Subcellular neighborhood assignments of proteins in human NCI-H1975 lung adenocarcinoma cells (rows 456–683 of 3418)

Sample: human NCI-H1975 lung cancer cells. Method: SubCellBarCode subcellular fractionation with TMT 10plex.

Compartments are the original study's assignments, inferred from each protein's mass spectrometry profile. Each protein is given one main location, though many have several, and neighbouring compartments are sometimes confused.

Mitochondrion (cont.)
symbol,protein,note
AP2M1,AP-2 complex subunit mu,UniProt's location: cell membrane and membrane
APOO,MICOS complex subunit MIC26,
APOOL,MICOS complex subunit MIC27,
ARL10,ADP-ribosylation factor-like protein 10,
ARMC1,Armadillo repeat-containing protein 1,
ARMC10,Armadillo repeat-containing protein 10,
ARMCX1,Armadillo repeat-containing X-linked protein 1,
ARMCX2,Armadillo repeat-containing X-linked protein 2,
ARMCX3,Armadillo repeat-containing X-linked protein 3,
ATAD1,Outer mitochondrial transmembrane helix translocase,
ATAD3A,ATPase family AAA domain-containing protein 3A,
ATAD3B,ATPase family AAA domain-containing protein 3B,
ATP5B,ATP synthase subunit beta,
ATP5H,ATP5H protein,
ATP5J,"ATP synthase peripheral stalk subunit F6, mitochondrial",
ATPAF1,ATP synthase mitochondrial F1 complex assembly factor 1,
AUH,"Methylglutaconyl-CoA hydratase, mitochondrial",
BAD,Bcl2-associated agonist of cell death,
BAK1,Bcl-2 homologous antagonist/killer,
BCKDK,Branched-chain alpha-ketoacid dehydrogenase kinase,
BCL2L1,Bcl-2-like protein 1,
BCL2L13,Bcl-2-like protein 13,
BCS1L,Mitochondrial chaperone BCS1,
BDH1,"D-beta-hydroxybutyrate dehydrogenase, mitochondrial",
BICC1,Protein bicaudal C homolog 1,UniProt's location: cytoplasm
BNIP3,BCL2/adenovirus E1B 19 kDa protein-interacting protein 3,
BNIP3L,BCL2/adenovirus E1B 19 kDa protein-interacting protein 3-like,
BOLA3,BolA-like protein 3,
BPHL,Serine hydrolase BPHL,
C1QBP,"Complement component 1 Q subcomponent-binding protein, mitochondrial",
C1orf159,Uncharacterized protein C1orf159,UniProt's location: membrane
C1orf226,Uncharacterized protein C1orf226,
C3orf33,Protein C3orf33,UniProt's location: membrane and secreted
C8orf82,UPF0598 protein C8orf82,
CA5B,"Carbonic anhydrase 5B, mitochondrial",
CALHM2,Calcium homeostasis modulator protein 2,UniProt's location: cell membrane
CARD19,Caspase recruitment domain-containing protein 19,
CARS2,"Probable cysteine--tRNA ligase, mitochondrial",
CBR4,3-oxoacyl-[acyl-carrier-protein] reductase,
CCDC127,Coiled-coil domain-containing protein 127,
CCDC15,Coiled-coil domain-containing protein 15,UniProt's location: cytoplasm and cytoskeleton
CCDC151,CCDC151 protein,
CCDC34,Coiled-coil domain-containing protein 34,UniProt's location: cell projection and cilium
CCDC51,Mitochondrial potassium channel,
CCDC90B,"Coiled-coil domain-containing protein 90B, mitochondrial",
CCSAP,"Centriole, cilia and spindle-associated protein",UniProt's location: cytoplasm and cytoskeleton
CDK5RAP1,Mitochondrial tRNA methylthiotransferase CDK5RAP1,
CEBPZOS,Protein CEBPZOS,
CEND1,Cell cycle exit and neuronal differentiation protein 1,UniProt's location: membrane
CENPF,Centromere protein F,UniProt's location: cytoplasm and perinuclear region
CEP120,Centrosomal protein of 120 kDa,UniProt's location: cytoplasm and cytoskeleton
CEP128,Centrosomal protein of 128 kDa,UniProt's location: cytoplasm and cytoskeleton
CEP57,Centrosomal protein of 57 kDa,UniProt's location: nucleus and cytoplasm
CHCHD3,MICOS complex subunit MIC19,
CHCHD4,Mitochondrial intermembrane space import and assembly protein 40,
CHCHD6,MICOS complex subunit MIC25,
CHDH,"Choline dehydrogenase, mitochondrial",
CILP,Cartilage intermediate layer protein 1,UniProt's location: secreted and extracellular space
CISD1,CDGSH iron-sulfur domain-containing protein 1,
CISD3,"CDGSH iron-sulfur domain-containing protein 3, mitochondrial",
CLPB,Mitochondrial disaggregase,
CLPP,"ATP-dependent Clp protease proteolytic subunit, mitochondrial",
CLPX,"ATP-dependent clpX-like chaperone, mitochondrial",
CLYBL,"Citramalyl-CoA lyase, mitochondrial",
CMC1,COX assembly mitochondrial protein homolog,
CMC2,COX assembly mitochondrial protein 2 homolog,
CNRIP1,CB1 cannabinoid receptor-interacting protein 1,
COA1,Cytochrome c oxidase assembly factor 1 homolog,
COA3,"Cytochrome c oxidase assembly factor 3 homolog, mitochondrial",
COA6,Cytochrome c oxidase assembly factor 6 homolog,
COMTD1,Catechol O-methyltransferase domain-containing protein 1,UniProt's location: membrane
COPS9,COP9 signalosome complex subunit 9,UniProt's location: nucleus and cytoplasm
COQ10B,"Coenzyme Q-binding protein COQ10 homolog B, mitochondrial",
COQ2,"4-hydroxybenzoate polyprenyltransferase, mitochondrial",
COQ8B,"Atypical kinase COQ8B, mitochondrial",
COQ9,"Ubiquinone biosynthesis protein COQ9, mitochondrial",
COX10,"Protoheme IX farnesyltransferase, mitochondrial",
COX11,"Cytochrome c oxidase assembly protein COX11, mitochondrial",
COX14,Cytochrome c oxidase assembly protein COX14,
COX15,Heme A synthase COX15,
COX17,Cytochrome c oxidase copper chaperone,
COX18,"Cytochrome c oxidase assembly protein COX18, mitochondrial",
COX19,Cytochrome c oxidase assembly protein COX19,
COX20,"Cytochrome c oxidase assembly protein COX20, mitochondrial",
COX4I1,"Cytochrome c oxidase subunit 4 isoform 1, mitochondrial",
COX5A,"Cytochrome c oxidase subunit 5A, mitochondrial",
COX5B,"Cytochrome c oxidase subunit 5B, mitochondrial",
COX6A1,"Cytochrome c oxidase subunit 6A1, mitochondrial",
COX6B1,Cytochrome c oxidase subunit 6B1,
COX6C,Cytochrome c oxidase subunit 6C,
COX7A2,"Cytochrome c oxidase subunit 7A2, mitochondrial",
COX7A2L,"Cytochrome c oxidase subunit 7A2-like, mitochondrial",
COX7B,"Cytochrome c oxidase subunit 7B, mitochondrial",
COX7C,"Cytochrome c oxidase subunit 7C, mitochondrial",
CPS1,"Carbamoyl-phosphate synthase [ammonia], mitochondrial",
CPT2,"Carnitine O-palmitoyltransferase 2, mitochondrial",
CRAT,Carnitine O-acetyltransferase,
CRLS1,Cardiolipin synthase (CMP-forming),
CTSH,Pro-cathepsin H,UniProt's location: lysosome
CYB5R1,NADH-cytochrome b5 reductase 1,UniProt's location: membrane
CYC1,"Cytochrome c1, heme protein, mitochondrial",
CYP24A1,"1,25-dihydroxyvitamin D(3) 24-hydroxylase, mitochondrial",
CYP27A1,"Sterol 26-hydroxylase, mitochondrial",
CYP27C1,Cytochrome P450 27C1,
D2HGDH,"D-2-hydroxyglutarate dehydrogenase, mitochondrial",
DARS2,"Aspartate--tRNA ligase, mitochondrial",
DECR1,"2,4-dienoyl-CoA reductase [(3E)-enoyl-CoA-producing], mitochondrial",
DGLUCY,"D-glutamate cyclase, mitochondrial",
DGUOK,"Deoxyguanosine kinase, mitochondrial",
DHODH,"Dihydroorotate dehydrogenase (quinone), mitochondrial",
DHRS2,"Dehydrogenase/reductase SDR family member 2, mitochondrial",
DLG1,Disks large homolog 1,UniProt's location: cell membrane and basolateral cell membrane
DLG3,Disks large homolog 3,
DMAC2,Distal membrane-arm assembly complex protein 2,
DNAJA3,"DnaJ homolog subfamily A member 3, mitochondrial",
DNAJC11,DnaJ homolog subfamily C member 11,
DNAJC19,Mitochondrial import inner membrane translocase subunit TIM14,
DNAJC30,"DnaJ homolog subfamily C member 30, mitochondrial",
DNAJC4,DnaJ homolog subfamily C member 4,UniProt's location: membrane
DNLZ,DNL-type zinc finger protein,
DPEP1,Dipeptidase 1,UniProt's location: apical cell membrane and cell projection
DTNA,Dystrobrevin alpha,UniProt's location: cytoplasm and synapse
DTNB,Dystrobrevin beta,UniProt's location: cytoplasm and postsynaptic density
DZIP1L,Cilium assembly protein DZIP1L,UniProt's location: cytoplasm and cytoskeleton
EARS2,"Nondiscriminating glutamyl-tRNA synthetase EARS2, mitochondrial",
ECHDC3,"Enoyl-CoA hydratase domain-containing protein 3, mitochondrial",
ECI1,"Enoyl-CoA delta isomerase 1, mitochondrial",
ECSIT,"Evolutionarily conserved signaling intermediate in Toll pathway, mitochondrial",
ENKD1,Enkurin domain-containing protein 1,UniProt's location: cytoplasm and cytoskeleton
EPB41,Protein 4.1,UniProt's location: cytoplasm and cytoskeleton
EPB41L2,Band 4.1-like protein 2,UniProt's location: cytoplasm and cytoskeleton
EPN3,Epsin-3,UniProt's location: cytoplasm and perinuclear region
ERBIN,Erbin,UniProt's location: cell junction and hemidesmosome
ETFA,"Electron transfer flavoprotein subunit alpha, mitochondrial",
ETFB,Electron transfer flavoprotein subunit beta,
ETFDH,"Electron transfer flavoprotein-ubiquinone oxidoreductase, mitochondrial",
ETFRF1,Electron transfer flavoprotein regulatory factor 1,
EWSR1,RNA-binding protein EWS,UniProt's location: nucleus and cytoplasm
EXD2,Exonuclease 3'-5' domain-containing protein 2,
EXOG,"Nuclease EXOG, mitochondrial",
FAM162A,Protein FAM162A,
FAM185A,Protein FAM185A,
FAM210A,Protein FAM210A,
FASTKD2,"FAST kinase domain-containing protein 2, mitochondrial",
FASTKD5,"FAST kinase domain-containing protein 5, mitochondrial",
FAXC,Failed axon connections homolog,UniProt's location: membrane
FBXL4,F-box/LRR-repeat protein 4,
FECH,"Ferrochelatase, mitochondrial",
FIS1,Mitochondrial fission 1 protein,
FMO4,Dimethylaniline monooxygenase [N-oxide-forming] 4,UniProt's location: microsome membrane and endoplasmic reticulum
FN1,Fibronectin,UniProt's location: secreted and extracellular space
FOXRED1,FAD-dependent oxidoreductase domain-containing protein 1,
FUNDC1,FUN14 domain-containing protein 1,
FUNDC2,FUN14 domain-containing protein 2,
GATB,"Glutamyl-tRNA(Gln) amidotransferase subunit B, mitochondrial",
GCAT,"2-amino-3-ketobutyrate coenzyme A ligase, mitochondrial",
GDAP1,Ganglioside-induced differentiation-associated protein 1,
GFM2,"Ribosome-releasing factor 2, mitochondrial",
GHITM,Growth hormone-inducible transmembrane protein,
GJC1,Gap junction gamma-1 protein,UniProt's location: cell membrane and cell junction
GK,Glycerol kinase,
GLRX5,"Glutaredoxin-related protein 5, mitochondrial",
GLS,"Glutaminase kidney isoform, mitochondrial",
GLS2,"Glutaminase liver isoform, mitochondrial",
GOT2,"Aspartate aminotransferase, mitochondrial",
GPAM,"Glycerol-3-phosphate acyltransferase 1, mitochondrial",
GPAT2,"Glycerol-3-phosphate acyltransferase 2, mitochondrial",
GPD2,"Glycerol-3-phosphate dehydrogenase, mitochondrial",
GRPEL1,"GrpE protein homolog 1, mitochondrial",
GRPEL2,"GrpE protein homolog 2, mitochondrial",
GTPBP3,"5-taurinomethyluridine-[tRNA] synthase subunit GTPB3, mitochondrial",
GTPBP8,GTP-binding protein 8,
HADHA,"Trifunctional enzyme subunit alpha, mitochondrial",
HADHB,"Trifunctional enzyme subunit beta, mitochondrial",
HAX1,HCLS1-associated protein X-1,
HCCS,Holocytochrome c-type synthase,
HDHD5,Haloacid dehalogenase-like hydrolase domain-containing 5,
HIBADH,"3-hydroxyisobutyrate dehydrogenase, mitochondrial",
HIP1,Huntingtin-interacting protein 1,UniProt's location: cytoplasm and nucleus
HK1,Hexokinase-1,
HKDC1,Hexokinase HKDC1,
HMGCL,"Hydroxymethylglutaryl-CoA lyase, mitochondrial",
HSCB,Iron-sulfur cluster co-chaperone protein HscB,
HSD17B10,3-hydroxyacyl-CoA dehydrogenase type-2,
HSDL1,Inactive hydroxysteroid dehydrogenase-like protein 1,
HSDL2,Hydroxysteroid dehydrogenase-like protein 2,
HSPA9,"Stress-70 protein, mitochondrial",
HSPD1,"60 kDa heat shock protein, mitochondrial",
HSPG2,Basement membrane-specific heparan sulfate proteoglycan core protein,UniProt's location: secreted and extracellular space
HTD2,"Hydroxyacyl-thioester dehydratase type 2, mitochondrial",
HTRA1,Serine protease HTRA1,UniProt's location: cell membrane and secreted
IBA57,"Iron-sulfur cluster assembly factor IBA57, mitochondrial",
IDH2,"Isocitrate dehydrogenase [NADP], mitochondrial",
IDH3B,"Isocitrate dehydrogenase [NAD] subunit beta, mitochondrial",
IFI27L2,Interferon alpha-inducible protein 27-like protein 2,
IMMP1L,Mitochondrial inner membrane protease subunit 1,
IMMT,MICOS complex subunit MIC60,
IVD,"Isovaleryl-CoA dehydrogenase, mitochondrial",
KANK1,KN motif and ankyrin repeat domain-containing protein 1,UniProt's location: cytoplasm and cell cortex
KIAA1191,Putative monooxygenase p33MONOX,UniProt's location: cytoplasm
KIAA1217,Sickle tail protein homolog,UniProt's location: cytoplasm and cytoskeleton
KMO,Kynurenine 3-monooxygenase,
KRT7,"Keratin, type II cytoskeletal 7",UniProt's location: cytoplasm
L2HGDH,"L-2-hydroxyglutarate dehydrogenase, mitochondrial",
LARGE1,Xylosyl- and glucuronyltransferase LARGE1,UniProt's location: Golgi
LETM1,Mitochondrial proton/calcium exchanger protein,
LETM2,"LETM1 domain-containing protein LETM2, mitochondrial",
LETMD1,LETM1 domain-containing protein 1,
LMO7,LIM domain only protein 7,
LONP1,"Lon protease homolog, mitochondrial",
LYRM1,LYR motif-containing protein 1,UniProt's location: nucleus
LYRM2,LYR motif-containing protein 2,
LYRM7,Complex III assembly factor LYRM7,
MAIP1,"m-AAA protease-interacting protein 1, mitochondrial",
MALSU1,Mitochondrial assembly of ribosomal large subunit protein 1,
MAOA,Amine oxidase [flavin-containing] A,
MAOB,Amine oxidase [flavin-containing] B,
MARS2,"Methionine--tRNA ligase, mitochondrial",
MAVS,Mitochondrial antiviral-signaling protein,
MCAT,"Malonyl-CoA-acyl carrier protein transacylase, mitochondrial",
MCCC2,"Methylcrotonoyl-CoA carboxylase beta chain, mitochondrial",
MCU,"Calcium uniporter protein, mitochondrial",
MCUB,"Calcium uniporter regulatory subunit MCUb, mitochondrial",
MCUR1,Mitochondrial calcium uniporter regulator 1,
MDH2,"Malate dehydrogenase, mitochondrial",
MDM1,Nuclear protein MDM1,UniProt's location: nucleus and cytoplasm
ME3,"NADP-dependent malic enzyme, mitochondrial",
MECR,"Enoyl-[acyl-carrier-protein] reductase, mitochondrial",